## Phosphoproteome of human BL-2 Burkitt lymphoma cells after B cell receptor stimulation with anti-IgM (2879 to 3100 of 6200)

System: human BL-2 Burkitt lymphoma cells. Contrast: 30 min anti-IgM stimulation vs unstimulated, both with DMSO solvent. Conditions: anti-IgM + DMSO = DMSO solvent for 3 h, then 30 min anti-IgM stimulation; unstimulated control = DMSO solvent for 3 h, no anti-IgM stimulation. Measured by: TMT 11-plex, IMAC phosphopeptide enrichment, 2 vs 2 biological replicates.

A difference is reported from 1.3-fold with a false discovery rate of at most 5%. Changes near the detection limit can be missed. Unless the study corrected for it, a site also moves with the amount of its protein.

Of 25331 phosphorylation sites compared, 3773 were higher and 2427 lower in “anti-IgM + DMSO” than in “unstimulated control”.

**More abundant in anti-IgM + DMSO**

| gene | residue | protein id | protein name | fold change | same direction in |
| --- | --- | --- | --- | --- | --- |
| PRRC2A | S1219 | P48634 | Protein PRRC2A | 1.9x | 2/2 |
| PPM1G | S527 | O15355 | Protein phosphatase 1G | 1.9x | 2/2 |
| OAS2 | S715 | P29728 | 2'-5'-oligoadenylate synthase 2 | 1.9x | 2/2 |
| ACO1 | S138 | P21399 | Cytoplasmic aconitate hydratase | 1.9x | 2/2 |
| PSMD1 | T830 | Q99460 | 26S proteasome non-ATPase regulatory subunit 1 | 1.9x | 2/2 |
| PABPC4 | Y297 | Q13310 | Polyadenylate-binding protein 4 | 1.9x | 2/2 |
| LARP1 | T376 | Q6PKG0 | La-related protein 1 | 1.9x | 2/2 |
| EHBP1 | S408 | Q8NDI1 | EH domain-binding protein 1 | 1.9x | 2/2 |
| BCR | S698 | P11274 | Breakpoint cluster region protein | 1.9x | 2/2 |
| MYO9B | S1267 | Q13459 | Unconventional myosin-IXb | 1.9x | 2/2 |
| SPEN | S1268 | Q96T58 | Msx2-interacting protein | 1.9x | 2/2 |
| DDX3Y | S89 | O15523 | ATP-dependent RNA helicase DDX3Y | 1.9x | 2/2 |
| DNAJB2 | S226 | P25686 | DnaJ homolog subfamily B member 2 | 1.9x | 2/2 |
| PKN1 | S376 | Q16512 | Serine/threonine-protein kinase N1 | 1.9x | 2/2 |
| ZDHHC5 | S543 | Q9C0B5 | Palmitoyltransferase ZDHHC5 | 1.9x | 2/2 |
| RIOK2 | Y366 | Q9BVS4 | Serine/threonine-protein kinase RIO2 | 1.9x | 2/2 |
| MICAL1 | S617 | Q8TDZ2 | [F-actin]-monooxygenase MICAL1 | 1.9x | 2/2 |
| PLEKHG2 | S482 | Q9H7P9 | Pleckstrin homology domain-containing family G member 2 | 1.9x | 2/2 |
| STAP1 | Y168 | Q9ULZ2 | Signal-transducing adaptor protein 1 | 1.9x | 2/2 |
| ARHGAP44 | S802 | Q17R89 | Rho GTPase-activating protein 44 | 1.9x | 2/2 |
| PARG | S298 | Q86W56 | Poly(ADP-ribose) glycohydrolase | 1.9x | 2/2 |
| PPID | S198 | Q08752 | Peptidyl-prolyl cis-trans isomerase D | 1.9x | 2/2 |
| LMO7 | S751 | Q8WWI1 | LIM domain only protein 7 | 1.9x | 2/2 |
| CKAP2 | T211 | Q8WWK9 | Cytoskeleton-associated protein 2 | 1.9x | 2/2 |
| STAM2 | S375 | O75886 | Signal transducing adapter molecule 2 | 1.9x | 2/2 |
| LSR | S332 | Q86X29 | Lipolysis-stimulated lipoprotein receptor | 1.9x | 2/2 |
| SPEN | S1252 | Q96T58 | Msx2-interacting protein | 1.9x | 2/2 |
| ABI2 | S233 | Q9NYB9 | Abl interactor 2 | 1.9x | 2/2 |
| AGFG1 | S302 | P52594 | Arf-GAP domain and FG repeat-containing protein 1 | 1.9x | 2/2 |
| MX1 | Y129 | P20591 | Interferon-induced GTP-binding protein Mx1 | 1.9x | 2/2 |
| KIF16B | S657 | Q96L93 | Kinesin-like protein KIF16B | 1.9x | 2/2 |
| USP8 | T454 | P40818 | Ubiquitin carboxyl-terminal hydrolase 8 | 1.9x | 2/2 |
| SF1 | S302 | Q15637 | Splicing factor 1 | 1.9x | 2/2 |
| RPLP2 | S79 | P05387 | Large ribosomal subunit protein P2 | 1.9x | 2/2 |
| ZNF532 | S1298 | Q9HCE3 | Zinc finger protein 532 | 1.9x | 2/2 |
| PEAK1 | S572 | Q9H792 | Inactive tyrosine-protein kinase PEAK1 | 1.9x | 2/2 |
| ZFC3H1 | S1046 | O60293 | Zinc finger C3H1 domain-containing protein | 1.9x | 2/2 |
| DNMBP | S1258 | Q6XZF7 | Dynamin-binding protein | 1.9x | 2/2 |
| FBXO38 | S740 | Q6PIJ6 | F-box only protein 38 | 1.9x | 2/2 |
| RP2 | S28 | O75695 | Protein XRP2 | 1.9x | 2/2 |
| RUBCNL | S192 | Q9H714 | Protein associated with UVRAG as autophagy enhancer | 1.9x | 2/2 |
| DIP2B | S259 | Q9P265 | Disco-interacting protein 2 homolog B | 1.9x | 2/2 |
| MAP4K4 | S900 | O95819 | Mitogen-activated protein kinase kinase kinase kinase 4 | 1.9x | 2/2 |
| NF1 | S657 | P21359 | Neurofibromin | 1.9x | 2/2 |
| GBF1 | S1781 | Q92538 | Golgi-specific brefeldin A-resistance guanine nucleotide exchange factor 1 | 1.9x | 2/2 |
| SZT2 | S2136 | Q5T011 | KICSTOR complex protein SZT2 | 1.9x | 2/2 |
| TRAFD1 | S470 | O14545 | TRAF-type zinc finger domain-containing protein 1 | 1.9x | 2/2 |
| POLDIP3 | S275 | Q9BY77 | Polymerase delta-interacting protein 3 | 1.9x | 2/2 |
| SIPA1L3 | S391 | O60292 | Signal-induced proliferation-associated 1-like protein 3 | 1.9x | 2/2 |
| SON | S2238 | P18583 | Protein SON | 1.9x | 2/2 |
| MORC2 | S730 | Q9Y6X9 | ATPase MORC2 | 1.9x | 2/2 |
| CDC27 | S364 | P30260 | Cell division cycle protein 27 homolog | 1.9x | 2/2 |
| R3HDM1 | S973 | Q15032 | R3H domain-containing protein 1 | 1.9x | 2/2 |
| CEP68 | S126 | Q76N32 | Centrosomal protein of 68 kDa | 1.9x | 2/2 |
| PLCL2 | S1113 | Q9UPR0 | Inactive phospholipase C-like protein 2 | 1.9x | 2/2 |
| RBM34 | S14 | P42696 | RNA-binding protein 34 | 1.9x | 2/2 |
| CLINT1 | S182 | Q14677 | Clathrin interactor 1 | 1.9x | 2/2 |
| GATAD2B | S338 | Q8WXI9 | Transcriptional repressor p66-beta | 1.9x | 2/2 |
| ZC3H13 | T237 | Q5T200 | Zinc finger CCCH domain-containing protein 13 | 1.9x | 2/2 |
| BLNK | T150 | Q8WV28 | B-cell linker protein | 1.9x | 2/2 |
| DICER1 | S1470 | Q9UPY3 | Endoribonuclease Dicer | 1.9x | 2/2 |
| EMSY | S1130 | Q7Z589 | BRCA2-interacting transcriptional repressor EMSY | 1.9x | 2/2 |
| STK33 | S80 | Q9BYT3 | Serine/threonine-protein kinase 33 | 1.9x | 2/2 |
| PDAP1 | S178 | Q13442 | 28 kDa heat- and acid-stable phosphoprotein | 1.9x | 2/2 |
| PRKCQ | S685 | Q04759 | Protein kinase C theta type | 1.9x | 2/2 |
| NPM1 | S260 | P06748 | Nucleophosmin | 1.9x | 2/2 |
| TES | S168 | Q9UGI8 | Testin | 1.9x | 2/2 |
| GORASP2 | T222 | Q9H8Y8 | Golgi reassembly-stacking protein 2 | 1.9x | 2/2 |
| EIF4B | S425 | P23588 | Eukaryotic translation initiation factor 4B | 1.9x | 2/2 |
| EPB41 | S521 | P11171 | Protein 4.1 | 1.9x | 2/2 |
| PPP1R18 | S368 | Q6NYC8 | Phostensin | 1.9x | 2/2 |
| BCL9 | S865 | O00512 | B-cell CLL/lymphoma 9 protein | 1.9x | 2/2 |
| TUBGCP3 | S896 | Q96CW5 | Gamma-tubulin complex component 3 | 1.9x | 2/2 |
| TACC3 | S717 | Q9Y6A5 | Transforming acidic coiled-coil-containing protein 3 | 1.9x | 2/2 |
| DAPP1 | Y139 | Q9UN19 | Dual adapter for phosphotyrosine and 3-phosphotyrosine and 3-phosphoinositide | 1.9x | 2/2 |
| ATF7IP2 | S521 | Q5U623 | Activating transcription factor 7-interacting protein 2 | 1.9x | 2/2 |
| TACC3 | S434 | Q9Y6A5 | Transforming acidic coiled-coil-containing protein 3 | 1.9x | 2/2 |
| GAB1 | T387 | Q13480 | GRB2-associated-binding protein 1 | 1.9x | 2/2 |
| FGD3 | S547 | Q5JSP0 | FYVE, RhoGEF and PH domain-containing protein 3 | 1.9x | 2/2 |
| NIN | S152 | Q8N4C6 | Ninein | 1.9x | 2/2 |
| BRD4 | S324 | O60885 | Bromodomain-containing protein 4 | 1.9x | 2/2 |
| KCNQ5 | S677 | Q9NR82 | Potassium voltage-gated channel subfamily KQT member 5 | 1.9x | 2/2 |
| DAPP1 | S276 | Q9UN19 | Dual adapter for phosphotyrosine and 3-phosphotyrosine and 3-phosphoinositide | 1.9x | 2/2 |
| ZCCHC8 | S658 | Q6NZY4 | Zinc finger CCHC domain-containing protein 8 | 1.9x | 2/2 |
| NR2C2 | S219 | P49116 | Nuclear receptor subfamily 2 group C member 2 | 1.9x | 2/2 |
| PDAP1 | S176 | Q13442 | 28 kDa heat- and acid-stable phosphoprotein | 1.9x | 2/2 |
| SPDL1 | S555 | Q96EA4 | Protein Spindly | 1.9x | 2/2 |
| WWC1 | S899 | Q8IX03 | Protein KIBRA | 1.9x | 2/2 |
| OSBPL3 | S30 | Q9H4L5 | Oxysterol-binding protein-related protein 3 | 1.9x | 2/2 |
| INTS1 | S1318 | Q8N201 | Integrator complex subunit 1 | 1.9x | 2/2 |
| ANO6 | S909 | Q4KMQ2 | Anoctamin-6 | 1.9x | 2/2 |
| MAP7D3 | S490 | Q8IWC1 | MAP7 domain-containing protein 3 | 1.9x | 2/2 |
| KAT7 | S53 | O95251 | Histone acetyltransferase KAT7 | 1.9x | 2/2 |
| SAMD1 | S86 | Q6SPF0 | Sterile alpha motif domain-containing protein 1 | 1.9x | 2/2 |
| ZNF652 | S216 | Q9Y2D9 | Zinc finger protein 652 | 1.9x | 2/2 |
| LRCH4 | S521 | O75427 | Leucine-rich repeat and calponin homology domain-containing protein 4 | 1.9x | 2/2 |
| RANBP2 | S1869 | P49792 | E3 SUMO-protein ligase RanBP2 | 1.9x | 2/2 |
| NUP214 | S537 | P35658 | Nuclear pore complex protein Nup214 | 1.9x | 2/2 |
| CUX1 | S562 | Q13948 | Protein CASP | 1.9x | 2/2 |
| PPFIBP2 | S441 | Q8ND30 | Liprin-beta-2 | 1.9x | 2/2 |
| NFIX | S265 | Q14938 | Nuclear factor 1 X-type | 1.9x | 2/2 |
| FOXO1 | S319 | Q12778 | Forkhead box protein O1 | 1.9x | 2/2 |
| TAOK1 | S983 | Q7L7X3 | Serine/threonine-protein kinase TAO1 | 1.9x | 2/2 |
| ID2 | S14 | Q02363 | DNA-binding protein inhibitor ID-2 | 1.9x | 2/2 |
| NEK9 | S827 | Q8TD19 | Serine/threonine-protein kinase Nek9 | 1.9x | 2/2 |
| OTUD4 | Y460 | Q01804 | OTU domain-containing protein 4 | 1.9x | 2/2 |
| IK | S417 | Q13123 | Protein Red | 1.9x | 2/2 |
| DNMBP | S1436 | Q6XZF7 | Dynamin-binding protein | 1.9x | 2/2 |
| PIK3AP1 | S592 | Q6ZUJ8 | Phosphoinositide 3-kinase adapter protein 1 | 1.9x | 2/2 |
| MARCKS | S147 | P29966 | Myristoylated alanine-rich C-kinase substrate | 1.9x | 2/2 |
| ITSN2 | Y347 | Q9NZM3 | Intersectin-2 | 1.9x | 2/2 |

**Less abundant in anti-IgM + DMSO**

| gene | site | accession | protein | fold change | same direction in |
| --- | --- | --- | --- | --- | --- |
| TJP2 | S978 | Q9UDY2 | Tight junction protein 2 | 1.6x | 2/2 |
| NUDT9 | T67 | Q9BW91 | ADP-ribose pyrophosphatase, mitochondrial | 1.6x | 2/2 |
| HERPUD2 | T90 | Q9BSE4 | Homocysteine-responsive endoplasmic reticulum-resident ubiquitin-like domain member 2 protein | 1.6x | 2/2 |
| ZNF652 | S57 | Q9Y2D9 | Zinc finger protein 652 | 1.6x | 2/2 |
| TEX2 | S732 | Q8IWB9 | Testis-expressed protein 2 | 1.6x | 2/2 |
| NUFIP2 | T220 | Q7Z417 | FMR1-interacting protein NUFIP2 | 1.6x | 2/2 |
| ZNF687 | S1211 | Q8N1G0 | Zinc finger protein 687 | 1.6x | 2/2 |
| RABEP1 | T408 | Q15276 | Rab GTPase-binding effector protein 1 | 1.6x | 2/2 |
| ZNF608 | S1453 | Q9ULD9 | Zinc finger protein 608 | 1.6x | 2/2 |
| GSE1 | S710 | Q14687 | Genetic suppressor element 1 | 1.6x | 2/2 |
| LUZP1 | S745 | Q86V48 | Leucine zipper protein 1 | 1.6x | 2/2 |
| LMO7 | T913 | Q8WWI1 | LIM domain only protein 7 | 1.6x | 2/2 |
| CCDC88C | S1809 | Q9P219 | Protein Daple | 1.6x | 2/2 |
| AUTS2 | S956 | Q8WXX7 | Autism susceptibility gene 2 protein | 1.6x | 2/2 |
| GIT2 | S394 and/or S397 | Q14161 | ARF GTPase-activating protein GIT2 | 1.6x | 2/2 |
| RBBP5 | S497 | Q15291 | Retinoblastoma-binding protein 5 | 1.6x | 2/2 |
| DEPTOR | S244 | Q8TB45 | DEP domain-containing mTOR-interacting protein | 1.6x | 2/2 |
| TCOF1 | T1270 | Q13428 | Treacle protein | 1.6x | 2/2 |
| KIF26B | S1724 | Q2KJY2 | Kinesin-like protein KIF26B | 1.6x | 2/2 |
| RAB11FIP1 | S234 | Q6WKZ4 | Rab11 family-interacting protein 1 | 1.6x | 2/2 |
| PPM1G | S537 | O15355 | Protein phosphatase 1G | 1.6x | 2/2 |
| MIS18BP1 | S860 | Q6P0N0 | Mis18-binding protein 1 | 1.6x | 2/2 |
| CDC25A | S283 | P30304 | M-phase inducer phosphatase 1 | 1.6x | 2/2 |
| FOXO1 | S432 | Q12778 | Forkhead box protein O1 | 1.6x | 2/2 |
| CEP250 | S2322 | Q9BV73 | Centrosome-associated protein CEP250 | 1.6x | 2/2 |
| HTT | S1864 | P42858 | Huntingtin | 1.6x | 2/2 |
| INCENP | S275 | Q9NQS7 | Inner centromere protein | 1.6x | 2/2 |
| GMIP | S886 | Q9P107 | GEM-interacting protein | 1.6x | 2/2 |
| PML | S527 | P29590 | Protein PML | 1.6x | 2/2 |
| RAD51AP1 | S294 | Q96B01 | RAD51-associated protein 1 | 1.6x | 2/2 |
| PACS1 | T504 | Q6VY07 | Phosphofurin acidic cluster sorting protein 1 | 1.6x | 2/2 |
| CENPF | T3081 | P49454 | Centromere protein F | 1.6x | 2/2 |
| TOMM34 | S153 | Q15785 | Mitochondrial import receptor subunit TOM34 | 1.6x | 2/2 |
| ATXN2L | S339 | Q8WWM7 | Ataxin-2-like protein | 1.6x | 2/2 |
| TUT4 | S104 | Q5TAX3 | Terminal uridylyltransferase 4 | 1.6x | 2/2 |
| KANK2 | S83 | Q63ZY3 | KN motif and ankyrin repeat domain-containing protein 2 | 1.6x | 2/2 |
| GPBP1L1 | S445 | Q9HC44 | Vasculin-like protein 1 | 1.6x | 2/2 |
| PHACTR4 | T358 | Q8IZ21 | Phosphatase and actin regulator 4 | 1.6x | 2/2 |
| SEC16A | S1327 | O15027 | Protein transport protein Sec16A | 1.6x | 2/2 |
| PRDM10 | T428 | Q9NQV6 | PR domain zinc finger protein 10 | 1.6x | 2/2 |
| SLTM | S1019 | Q9NWH9 | SAFB-like transcription modulator | 1.6x | 2/2 |
| KCTD18 | S298 | Q6PI47 | BTB/POZ domain-containing protein KCTD18 | 1.6x | 2/2 |
| RELB | S116 | Q01201 | Transcription factor RelB | 1.6x | 2/2 |
| ZFP92 | S315 | A6NM28 | Zinc finger protein 92 homolog | 1.6x | 2/2 |
| HMGA1 | S36 | P17096 | High mobility group protein HMG-I/HMG-Y | 1.6x | 2/2 |
| WDR44 | T219 | Q5JSH3 | WD repeat-containing protein 44 | 1.6x | 2/2 |
| CHD1 | S1599 | O14646 | Chromodomain-helicase-DNA-binding protein 1 | 1.6x | 2/2 |
| NUP214 | S430 | P35658 | Nuclear pore complex protein Nup214 | 1.6x | 2/2 |
| TMPO | T154 | P42166 | Lamina-associated polypeptide 2, isoform alpha | 1.6x | 2/2 |
| NEK4 | S563 | P51957 | Serine/threonine-protein kinase Nek4 | 1.6x | 2/2 |
| SLAIN2 | S72 | Q9P270 | SLAIN motif-containing protein 2 | 1.6x | 2/2 |
| ZRSR2P1 | S435 | Q15695 | U2 small nuclear ribonucleoprotein auxiliary factor 35 kDa subunit-related protein 1 | 1.6x | 2/2 |
| IGF2BP3 | S180 | O00425 | Insulin-like growth factor 2 mRNA-binding protein 3 | 1.6x | 2/2 |
| HNRNPF | S203 | P52597 | Heterogeneous nuclear ribonucleoprotein F | 1.6x | 2/2 |
| SON | S1570 | P18583 | Protein SON | 1.6x | 2/2 |
| PTRH2 | S57 | Q9Y3E5 | Peptidyl-tRNA hydrolase 2, mitochondrial | 1.6x | 2/2 |
| ZNF609 | S804 | O15014 | Zinc finger protein 609 | 1.6x | 2/2 |
| MARF1 | T583 | Q9Y4F3 | Meiosis regulator and mRNA stability factor 1 | 1.6x | 2/2 |
| MIS18BP1 | T149 | Q6P0N0 | Mis18-binding protein 1 | 1.6x | 2/2 |
| H1-4 | T18 | P10412 | Histone H1.4 | 1.6x | 2/2 |
| PML | S518 | P29590 | Protein PML | 1.6x | 2/2 |
| SLC20A1 | S288 | Q8WUM9 | Sodium-dependent phosphate transporter 1 | 1.6x | 2/2 |
| ATRX | S819 | P46100 | Transcriptional regulator ATRX | 1.6x | 2/2 |
| POU2F1 | T270 | P14859 | POU domain, class 2, transcription factor 1 | 1.6x | 2/2 |
| ZC3H4 | S907 | Q9UPT8 | Zinc finger CCCH domain-containing protein 4 | 1.6x | 2/2 |
| FGD4 | T60 | Q96M96 | FYVE, RhoGEF and PH domain-containing protein 4 | 1.6x | 2/2 |
| GIT2 | T401 | Q14161 | ARF GTPase-activating protein GIT2 | 1.6x | 2/2 |
| ZNF367 | S26 | Q7RTV3 | Zinc finger protein 367 | 1.6x | 2/2 |
| HELZ | S1883 | P42694 | Probable helicase with zinc finger domain | 1.6x | 2/2 |
| PRCC | S212 | Q92733 | Proline-rich protein PRCC | 1.6x | 2/2 |
| SP100 | S451 | P23497 | Nuclear autoantigen Sp-100 | 1.6x | 2/2 |
| SLX4IP | S286 | Q5VYV7 | Protein SLX4IP | 1.5x | 2/2 |
| HCLS1 | T226 | P14317 | Hematopoietic lineage cell-specific protein | 1.5x | 2/2 |
| NIPBL | T735 | Q6KC79 | Nipped-B-like protein | 1.5x | 2/2 |
| HIVEP3 | S720 | Q5T1R4 | Transcription factor HIVEP3 | 1.5x | 2/2 |
| TAF6L | S589 | Q9Y6J9 | TAF6-like RNA polymerase II p300/CBP-associated factor-associated factor 65 kDa subunit 6L | 1.5x | 2/2 |
| RAB6A | S184 | P20340 | Ras-related protein Rab-6A | 1.5x | 2/2 |
| MYO9A | S1733 | B2RTY4 | Unconventional myosin-IXa | 1.5x | 2/2 |
| TARDBP | S92 | Q13148 | TAR DNA-binding protein 43 | 1.5x | 2/2 |
| UBAP2L | T425 | Q14157 | Ubiquitin-associated protein 2-like | 1.5x | 2/2 |
| PBRM1 | S314 | Q86U86 | Protein polybromo-1 | 1.5x | 2/2 |
| WDR44 | S162 | Q5JSH3 | WD repeat-containing protein 44 | 1.5x | 2/2 |
| KLC1 | S524 | Q07866 | Kinesin light chain 1 | 1.5x | 2/2 |
| LZTS1 | S233 | Q9Y250 | Leucine zipper putative tumor suppressor 1 | 1.5x | 2/2 |
| MASTL | S453 | Q96GX5 | Serine/threonine-protein kinase greatwall | 1.5x | 2/2 |
| LIMK1 | T229 | P53667 | LIM domain kinase 1 | 1.5x | 2/2 |
| EPC2 | S754 | Q52LR7 | Enhancer of polycomb homolog 2 | 1.5x | 2/2 |
| CABLES1 | S168 | Q8TDN4 | CDK5 and ABL1 enzyme substrate 1 | 1.5x | 2/2 |
| MAST3 | S927 | O60307 | Microtubule-associated serine/threonine-protein kinase 3 | 1.5x | 2/2 |
| PHF8 | T800 | Q9UPP1 | Histone lysine demethylase PHF8 | 1.5x | 2/2 |
| KIF20A | S878 | O95235 | Kinesin-like protein KIF20A | 1.5x | 2/2 |
| XPC | S884 | Q01831 | DNA repair protein complementing XP-C cells | 1.5x | 2/2 |
| TEX10 | T29 | Q9NXF1 | Testis-expressed protein 10 | 1.5x | 2/2 |
| RASAL3 | S224 | Q86YV0 | RAS protein activator like-3 | 1.5x | 2/2 |
| ARID4A | S1145 | P29374 | AT-rich interactive domain-containing protein 4A | 1.5x | 2/2 |
| AKAP13 | S1929 | Q12802 | A-kinase anchor protein 13 | 1.5x | 2/2 |
| SVIL | S920 | O95425 | Supervillin | 1.5x | 2/2 |
| ZMYND8 | S475 | Q9ULU4 | MYND-type zinc finger-containing chromatin reader ZMYND8 | 1.5x | 2/2 |
| DNAJC6 | S570 | O75061 | Auxilin | 1.5x | 2/2 |
| LEMD2 | S82 | Q8NC56 | LEM domain-containing protein 2 | 1.5x | 2/2 |
| FAM193B | S730 | Q96PV7 | Protein FAM193B | 1.5x | 2/2 |
| ARHGAP11A | T323 | Q6P4F7 | Rho GTPase-activating protein 11A | 1.5x | 2/2 |
| NUMA1 | T2015 | Q14980 | Nuclear mitotic apparatus protein 1 | 1.5x | 2/2 |
| BBX | S704 | Q8WY36 | HMG box transcription factor BBX | 1.5x | 2/2 |
| MARK2 | S486 | Q7KZI7 | Serine/threonine-protein kinase MARK2 | 1.5x | 2/2 |
| FAM133B | S82 | Q5BKY9 | Protein FAM133B | 1.5x | 2/2 |
| SOS1 | S1167 | Q07889 | Son of sevenless homolog 1 | 1.5x | 2/2 |
| L3MBTL3 | S670 | Q96JM7 | Lethal(3)malignant brain tumor-like protein 3 | 1.5x | 2/2 |
| POLQ | Y155 and/or Y156 | O75417 | DNA polymerase theta | 1.5x | 2/2 |
| CAMSAP3 | S1046 | Q9P1Y5 | Calmodulin-regulated spectrin-associated protein 3 | 1.5x | 2/2 |
| FAM83G | S356 | A6ND36 | Protein FAM83G | 1.5x | 2/2 |